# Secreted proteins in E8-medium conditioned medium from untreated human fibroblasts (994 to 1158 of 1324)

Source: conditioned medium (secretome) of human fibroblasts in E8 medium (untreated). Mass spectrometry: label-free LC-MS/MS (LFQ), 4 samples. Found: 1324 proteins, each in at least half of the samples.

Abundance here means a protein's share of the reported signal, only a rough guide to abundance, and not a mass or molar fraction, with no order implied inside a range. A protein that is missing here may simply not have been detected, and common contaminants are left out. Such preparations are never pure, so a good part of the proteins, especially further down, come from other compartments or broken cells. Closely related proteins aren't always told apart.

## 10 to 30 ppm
{"Gene name": "AASDHPPT", "Protein name": "L-aminoadipate-semialdehyde dehydrogenase-phosphopantetheinyl transferase", "Known location": "cytoplasm and cytosol"}
{"Gene name": "ACAA2", "Protein name": "3-ketoacyl-CoA thiolase, mitochondrial", "Known location": "mitochondrion"}
{"Gene name": "ACSL4", "Protein name": "Long-chain-fatty-acid--CoA ligase 4", "Known location": "mitochondrion and peroxisome"}
{"Gene name": "ACY1", "Protein name": "Aminoacylase-1", "Known location": "cytoplasm"}
{"Gene name": "ADPRS", "Protein name": "ADP-ribosylhydrolase ARH3", "Known location": "nucleus and cytoplasm"}
{"Gene name": "AP1M1", "Protein name": "AP-1 complex subunit mu-1", "Known location": "Golgi and cytoplasmic vesicle"}
{"Gene name": "ATG3", "Protein name": "Ubiquitin-like-conjugating enzyme ATG3", "Known location": "cytoplasm"}
{"Gene name": "BLVRB", "Protein name": "Flavin reductase (NADPH)", "Known location": "cytoplasm"}
{"Gene name": "BPNT2", "Protein name": "Golgi-resident adenosine 3',5'-bisphosphate 3'-phosphatase", "Known location": "Golgi"}
{"Gene name": "BUB3", "Protein name": "Mitotic checkpoint protein BUB3", "Known location": "nucleus and chromosome"}
{"Gene name": "BZW1", "Protein name": "eIF5-mimic protein 2", "Known location": ""}
{"Gene name": "BZW2", "Protein name": "eIF5-mimic protein 1", "Known location": "cytoplasm"}
{"Gene name": "CAB39", "Protein name": "Calcium-binding protein 39", "Known location": "cytoplasm"}
{"Gene name": "CALB2", "Protein name": "Calretinin", "Known location": "synapse and cell projection"}
{"Gene name": "CALD1", "Protein name": "Caldesmon", "Known location": "cytoplasm and cytoskeleton"}
{"Gene name": "CANX", "Protein name": "Calnexin", "Known location": "endoplasmic reticulum and mitochondrion"}
{"Gene name": "CD99L2", "Protein name": "CD99 antigen-like protein 2", "Known location": "cell membrane and cell junction"}
{"Gene name": "CHPF", "Protein name": "Chondroitin sulfate synthase 2", "Known location": "Golgi and cytoplasm"}
{"Gene name": "CLEC3B", "Protein name": "Tetranectin", "Known location": "secreted"}
{"Gene name": "CMBL", "Protein name": "Carboxymethylenebutenolidase homolog", "Known location": "cytoplasm and cytosol"}
{"Gene name": "CNBP", "Protein name": "CCHC-type zinc finger nucleic acid binding protein", "Known location": "nucleus and cytoplasm"}
{"Gene name": "CNN2", "Protein name": "Calponin-2", "Known location": ""}
{"Gene name": "COL18A1", "Protein name": "Collagen alpha-1(XVIII) chain", "Known location": "secreted and extracellular space"}
{"Gene name": "COPB2", "Protein name": "Coatomer subunit beta'", "Known location": "cytoplasm and cytosol"}
{"Gene name": "COPS2", "Protein name": "COP9 signalosome complex subunit 2", "Known location": "cytoplasm and nucleus"}
{"Gene name": "COPS3", "Protein name": "COP9 signalosome complex subunit 3", "Known location": "cytoplasm and nucleus"}
{"Gene name": "COPS5", "Protein name": "COP9 signalosome complex subunit 5", "Known location": "cytoplasm and cytosol"}
{"Gene name": "COPS8", "Protein name": "COP9 signalosome complex subunit 8", "Known location": "cytoplasm and nucleus"}
{"Gene name": "CPOX", "Protein name": "Oxygen-dependent coproporphyrinogen-III oxidase, mitochondrial", "Known location": "mitochondrion"}
{"Gene name": "CPPED1", "Protein name": "Serine/threonine-protein phosphatase CPPED1", "Known location": "cytoplasm"}
{"Gene name": "CTNND1", "Protein name": "Catenin delta-1", "Known location": "cell junction and adherens junction"}
{"Gene name": "CUL2", "Protein name": "Cullin-2", "Known location": "nucleus"}
{"Gene name": "CYCS", "Protein name": "Cytochrome c", "Known location": "mitochondrion"}
{"Gene name": "DBNL", "Protein name": "Drebrin-like protein", "Known location": "cytoplasm and cytoskeleton"}
{"Gene name": "DCTD", "Protein name": "Deoxycytidylate deaminase", "Known location": ""}
{"Gene name": "DCTN2", "Protein name": "Dynactin subunit 2", "Known location": "cytoplasm and cytoskeleton"}
{"Gene name": "DDX6", "Protein name": "Probable ATP-dependent RNA helicase DDX6", "Known location": "cytoplasm and p-body"}
{"Gene name": "DENR", "Protein name": "Density-regulated protein", "Known location": "cytoplasm"}
{"Gene name": "DERA", "Protein name": "Deoxyribose-phosphate aldolase", "Known location": "cytoplasm and cytoplasmic granule"}
{"Gene name": "DHRS2", "Protein name": "Dehydrogenase/reductase SDR family member 2, mitochondrial", "Known location": "mitochondrion and nucleus"}
{"Gene name": "DIAPH1", "Protein name": "Protein diaphanous homolog 1", "Known location": "cell membrane and cell projection"}
{"Gene name": "DLD", "Protein name": "Dihydrolipoyl dehydrogenase, mitochondrial", "Known location": "mitochondrion and nucleus"}
{"Gene name": "DLG1", "Protein name": "Disks large homolog 1", "Known location": "cell membrane and basolateral cell membrane"}
{"Gene name": "DPP9", "Protein name": "Dipeptidyl peptidase 9", "Known location": "cytoplasm and cytosol"}
{"Gene name": "EEA1", "Protein name": "Early endosome antigen 1", "Known location": "cytoplasm and early endosome membrane"}
{"Gene name": "EIF2S1", "Protein name": "Eukaryotic translation initiation factor 2 subunit 1", "Known location": "cytoplasm and stress granule"}
{"Gene name": "ELAVL1", "Protein name": "ELAV-like protein 1", "Known location": "cytoplasm and nucleus"}
{"Gene name": "EMP3", "Protein name": "Epithelial membrane protein 3", "Known location": "membrane"}
{"Gene name": "FARSA", "Protein name": "Phenylalanine--tRNA ligase alpha subunit", "Known location": "cytoplasm"}
{"Gene name": "FGFRL1", "Protein name": "Fibroblast growth factor receptor-like 1", "Known location": "membrane"}
{"Gene name": "GALNS", "Protein name": "N-acetylgalactosamine-6-sulfatase", "Known location": "lysosome"}
{"Gene name": "GALNT16", "Protein name": "Polypeptide N-acetylgalactosaminyltransferase 16", "Known location": "Golgi"}
{"Gene name": "GIPC1", "Protein name": "PDZ domain-containing protein GIPC1", "Known location": "cytoplasm and membrane"}
{"Gene name": "GNA11", "Protein name": "Guanine nucleotide-binding protein subunit alpha-11", "Known location": "cell membrane and cytoplasm"}
{"Gene name": "GNAS", "Protein name": "Guanine nucleotide-binding protein G(s) subunit alpha isoforms short", "Known location": "cell membrane"}
{"Gene name": "GNG12", "Protein name": "Guanine nucleotide-binding protein G(I)/G(S)/G(O) subunit gamma-12", "Known location": "cell membrane"}
{"Gene name": "GSPT1", "Protein name": "Eukaryotic peptide chain release factor GTP-binding subunit ERF3A", "Known location": ""}
{"Gene name": "H4C1", "Protein name": "Histone H4", "Known location": "nucleus and chromosome"}
{"Gene name": "HNRNPDL", "Protein name": "Heterogeneous nuclear ribonucleoprotein D-like", "Known location": "nucleus and cytoplasm"}
{"Gene name": "HNRNPF", "Protein name": "Heterogeneous nuclear ribonucleoprotein F", "Known location": "nucleus and nucleoplasm"}
{"Gene name": "HSPBP1", "Protein name": "Hsp70-binding protein 1", "Known location": ""}
{"Gene name": "IARS1", "Protein name": "Isoleucine--tRNA ligase, cytoplasmic", "Known location": "cytoplasm and cytosol"}
{"Gene name": "IDS", "Protein name": "Iduronate 2-sulfatase", "Known location": "lysosome"}
{"Gene name": "IMPA1", "Protein name": "Inositol monophosphatase 1", "Known location": "cytoplasm"}
{"Gene name": "JPT2", "Protein name": "Jupiter microtubule associated homolog 2", "Known location": "cytoplasm and nucleus"}
{"Gene name": "KPNA3", "Protein name": "Importin subunit alpha-4", "Known location": "cytoplasm and nucleus"}
{"Gene name": "LAMB2", "Protein name": "Laminin subunit beta-2", "Known location": "secreted and extracellular space"}
{"Gene name": "LYPLA1", "Protein name": "Acyl-protein thioesterase 1", "Known location": "cytoplasm and cell membrane"}
{"Gene name": "LYPLAL1", "Protein name": "Lysophospholipase-like protein 1", "Known location": "cytoplasm and cytosol"}
{"Gene name": "MAD2L1", "Protein name": "Mitotic spindle assembly checkpoint protein MAD2A", "Known location": "nucleus and chromosome"}
{"Gene name": "MATR3", "Protein name": "Matrin-3", "Known location": "nucleus"}
{"Gene name": "METAP1", "Protein name": "Methionine aminopeptidase 1", "Known location": "cytoplasm"}
{"Gene name": "METAP2", "Protein name": "Methionine aminopeptidase 2", "Known location": "cytoplasm"}
{"Gene name": "MRI1", "Protein name": "Methylthioribose-1-phosphate isomerase", "Known location": "nucleus and cytoplasm"}
{"Gene name": "MT2A/MT1G", "Protein name": "Metallothionein-2", "Known location": ""}
{"Gene name": "MVD", "Protein name": "Diphosphomevalonate decarboxylase", "Known location": "cytoplasm"}
{"Gene name": "NAA15", "Protein name": "N-alpha-acetyltransferase 15, NatA auxiliary subunit", "Known location": "cytoplasm and nucleus"}
{"Gene name": "NAGK", "Protein name": "N-acetyl-D-glucosamine kinase", "Known location": ""}
{"Gene name": "NANS", "Protein name": "N-acetylneuraminate-9-phosphate synthase", "Known location": ""}
{"Gene name": "NEDD8", "Protein name": "Ubiquitin-like protein NEDD8", "Known location": "nucleus"}
{"Gene name": "NETO2", "Protein name": "Neuropilin and tolloid-like protein 2", "Known location": "membrane"}
{"Gene name": "NEU1", "Protein name": "Sialidase-1", "Known location": "lysosome and cell membrane"}
{"Gene name": "NLN", "Protein name": "Neurolysin, mitochondrial", "Known location": "mitochondrion and cytoplasm"}
{"Gene name": "NOTCH1", "Protein name": "Neurogenic locus notch homolog protein 1", "Known location": "cell membrane and late endosome membrane"}
{"Gene name": "NRDC", "Protein name": "Nardilysin", "Known location": "mitochondrion and cell projection"}
{"Gene name": "NTNG1", "Protein name": "Netrin-G1", "Known location": "cell membrane"}
{"Gene name": "NUCKS1", "Protein name": "Nuclear ubiquitous casein and cyclin-dependent kinase substrate 1", "Known location": "nucleus and chromosome"}
{"Gene name": "NUDCD1", "Protein name": "NudC domain-containing protein 1", "Known location": "cytoplasm and nucleus"}
{"Gene name": "PDCD5", "Protein name": "Programmed cell death protein 5", "Known location": ""}
{"Gene name": "PDLIM5", "Protein name": "PDZ and LIM domain protein 5", "Known location": "postsynaptic density and presynapse"}
{"Gene name": "PDLIM7", "Protein name": "PDZ and LIM domain protein 7", "Known location": "cytoplasm and cytoskeleton"}
{"Gene name": "PEA15", "Protein name": "Astrocytic phosphoprotein PEA-15", "Known location": "cytoplasm"}
{"Gene name": "PFDN2", "Protein name": "Prefoldin subunit 2", "Known location": "nucleus and cytoplasm"}
{"Gene name": "PFKP", "Protein name": "ATP-dependent 6-phosphofructokinase, platelet type", "Known location": "cytoplasm"}
{"Gene name": "PFN2", "Protein name": "Profilin-2", "Known location": ""}
{"Gene name": "PITHD1", "Protein name": "PITH domain-containing protein 1", "Known location": "cytoplasm"}
{"Gene name": "PITPNA", "Protein name": "Phosphatidylinositol transfer protein alpha isoform", "Known location": "cytoplasm and nucleus"}
{"Gene name": "PLCB3", "Protein name": "1-phosphatidylinositol 4,5-bisphosphate phosphodiesterase beta-3", "Known location": "cytoplasm and membrane"}
{"Gene name": "PPAT", "Protein name": "Amidophosphoribosyltransferase", "Known location": ""}
{"Gene name": "PPID", "Protein name": "Peptidyl-prolyl cis-trans isomerase D", "Known location": "cytoplasm and nucleus"}
{"Gene name": "PPIF", "Protein name": "Peptidyl-prolyl cis-trans isomerase F, mitochondrial", "Known location": "mitochondrion"}
{"Gene name": "PPME1", "Protein name": "Protein phosphatase methylesterase 1", "Known location": ""}
{"Gene name": "PPP1CB", "Protein name": "Serine/threonine-protein phosphatase PP1-beta catalytic subunit", "Known location": "cytoplasm and nucleus"}
{"Gene name": "PPP5C", "Protein name": "Serine/threonine-protein phosphatase 5", "Known location": "nucleus and cytoplasm"}
{"Gene name": "PRKDC", "Protein name": "DNA-dependent protein kinase catalytic subunit", "Known location": "nucleus and nucleolus"}
{"Gene name": "PRPF19", "Protein name": "Pre-mRNA-processing factor 19", "Known location": "nucleus and nucleoplasm"}
{"Gene name": "PRPS2", "Protein name": "Ribose-phosphate pyrophosphokinase 2", "Known location": ""}
{"Gene name": "PSMC5", "Protein name": "26S proteasome regulatory subunit 8", "Known location": "cytoplasm and nucleus"}
{"Gene name": "PSMD14", "Protein name": "26S proteasome non-ATPase regulatory subunit 14", "Known location": ""}
{"Gene name": "PSMD3", "Protein name": "26S proteasome non-ATPase regulatory subunit 3", "Known location": ""}
{"Gene name": "PSPH", "Protein name": "Phosphoserine phosphatase", "Known location": "cytoplasm and cytosol"}
{"Gene name": "QARS1", "Protein name": "Glutamine--tRNA ligase", "Known location": "cytoplasm and cytosol"}
{"Gene name": "RAB1A", "Protein name": "Ras-related protein Rab-1A", "Known location": "Golgi and endoplasmic reticulum"}
{"Gene name": "RAD23A", "Protein name": "UV excision repair protein RAD23 homolog A", "Known location": "nucleus"}
{"Gene name": "RANGAP1", "Protein name": "Ran GTPase-activating protein 1", "Known location": "cytoplasm and nucleus"}
{"Gene name": "RAP1GDS1", "Protein name": "Rap1 GTPase-GDP dissociation stimulator 1", "Known location": "cytoplasm and cytosol"}
{"Gene name": "RCC2", "Protein name": "Protein RCC2", "Known location": "nucleus and nucleolus"}
{"Gene name": "REXO2", "Protein name": "Oligoribonuclease, mitochondrial", "Known location": "mitochondrion and cytoplasm"}
{"Gene name": "RGMB", "Protein name": "Repulsive guidance molecule B", "Known location": "cell membrane and membrane raft"}
{"Gene name": "RPL10", "Protein name": "60S ribosomal protein L10", "Known location": ""}
{"Gene name": "RPL18A", "Protein name": "Large ribosomal subunit protein eL20", "Known location": "cytoplasm"}
{"Gene name": "RPL8", "Protein name": "Large ribosomal subunit protein uL2", "Known location": "cytoplasm"}
{"Gene name": "RPL9", "Protein name": "Large ribosomal subunit protein uL6", "Known location": "cytoplasm"}
{"Gene name": "RPS10-NUDT3", "Protein name": "Protein RPS10-NUDT3", "Known location": ""}
{"Gene name": "RPS17", "Protein name": "Small ribosomal subunit protein eS17", "Known location": "cytoplasm and nucleus"}
{"Gene name": "RRAS2", "Protein name": "Ras-related protein R-Ras2", "Known location": "cell membrane and Golgi"}
{"Gene name": "RRM2", "Protein name": "Ribonucleoside-diphosphate reductase subunit M2", "Known location": "cytoplasm and nucleus"}
{"Gene name": "RTN4", "Protein name": "Reticulon-4", "Known location": "endoplasmic reticulum and cell membrane"}
{"Gene name": "S100A9", "Protein name": "Protein S100-A9", "Known location": "secreted and cytoplasm"}
{"Gene name": "SAFB", "Protein name": "Scaffold attachment factor B1", "Known location": "nucleus"}
{"Gene name": "SCFD1", "Protein name": "Sec1 family domain-containing protein 1", "Known location": "cytoplasm and endoplasmic reticulum"}
{"Gene name": "SCRN1", "Protein name": "Secernin-1", "Known location": "cytoplasm"}
{"Gene name": "SEC23B", "Protein name": "Protein transport protein Sec23B", "Known location": "cytoplasmic vesicle and copii-coated vesicle membrane"}
{"Gene name": "SEMA4D", "Protein name": "Semaphorin-4D", "Known location": "cell membrane"}
{"Gene name": "SEMA6B", "Protein name": "Semaphorin-6B", "Known location": "cell membrane"}
{"Gene name": "SERBP1", "Protein name": "SERPINE1 mRNA-binding protein 1", "Known location": "cytoplasm and nucleus"}
{"Gene name": "SERPINC1", "Protein name": "Antithrombin-III", "Known location": "secreted and extracellular space"}
{"Gene name": "SF3A1", "Protein name": "Splicing factor 3A subunit 1", "Known location": "nucleus"}
{"Gene name": "SHBG", "Protein name": "Sex hormone-binding globulin", "Known location": "secreted"}
{"Gene name": "SLC16A1", "Protein name": "Monocarboxylate transporter 1", "Known location": "cell membrane and basolateral cell membrane"}
{"Gene name": "SLC16A3", "Protein name": "Monocarboxylate transporter 4", "Known location": "cell membrane and basolateral cell membrane"}
{"Gene name": "SLC29A1", "Protein name": "Equilibrative nucleoside transporter 1", "Known location": "basolateral cell membrane and apical cell membrane"}
{"Gene name": "SLC31A1", "Protein name": "High affinity copper uptake protein 1", "Known location": "cell membrane and early endosome membrane"}
{"Gene name": "SMAP", "Protein name": "Small acidic protein", "Known location": ""}
{"Gene name": "SMS", "Protein name": "Spermine synthase", "Known location": ""}
{"Gene name": "SNRPD3", "Protein name": "Small nuclear ribonucleoprotein Sm D3", "Known location": "cytoplasm and cytosol"}
{"Gene name": "SRI", "Protein name": "Sorcin", "Known location": "cytoplasm and sarcoplasmic reticulum membrane"}
{"Gene name": "SRP14", "Protein name": "Signal recognition particle 14 kDa protein", "Known location": "cytoplasm"}
{"Gene name": "SRP9", "Protein name": "Signal recognition particle 9 kDa protein", "Known location": "cytoplasm"}
{"Gene name": "STXBP3", "Protein name": "Syntaxin-binding protein 3", "Known location": "cytoplasm and cytosol"}
{"Gene name": "TES", "Protein name": "Testin", "Known location": "cytoplasm and cell junction"}
{"Gene name": "TGFBR3", "Protein name": "Transforming growth factor beta receptor type 3", "Known location": "cell membrane and secreted"}
{"Gene name": "THUMPD1", "Protein name": "THUMP domain-containing protein 1", "Known location": ""}
{"Gene name": "TKFC", "Protein name": "Triokinase/FMN cyclase", "Known location": ""}
{"Gene name": "TMPO", "Protein name": "Lamina-associated polypeptide 2, isoforms beta/gamma", "Known location": "nucleus and cytoplasm"}
{"Gene name": "TSKU", "Protein name": "Tsukushi", "Known location": "secreted"}
{"Gene name": "UBE2G1", "Protein name": "Ubiquitin-conjugating enzyme E2 G1", "Known location": ""}
{"Gene name": "UCHL5", "Protein name": "Ubiquitin carboxyl-terminal hydrolase isozyme L5", "Known location": "cytoplasm and nucleus"}
{"Gene name": "USO1", "Protein name": "General vesicular transport factor p115", "Known location": "cytoplasm and cytosol"}
{"Gene name": "VARS1", "Protein name": "Valine--tRNA ligase", "Known location": ""}
{"Gene name": "VAT1", "Protein name": "Synaptic vesicle membrane protein VAT-1 homolog", "Known location": "cytoplasm and mitochondrion"}
{"Gene name": "VBP1", "Protein name": "Prefoldin subunit 3", "Known location": "cytoplasm and nucleus"}
{"Gene name": "XPO7", "Protein name": "Exportin-7", "Known location": "cytoplasm and nucleus"}
{"Gene name": "XXYLT1", "Protein name": "Xyloside xylosyltransferase 1", "Known location": "endoplasmic reticulum"}
{"Gene name": "YWHAH", "Protein name": "14-3-3 protein eta", "Known location": ""}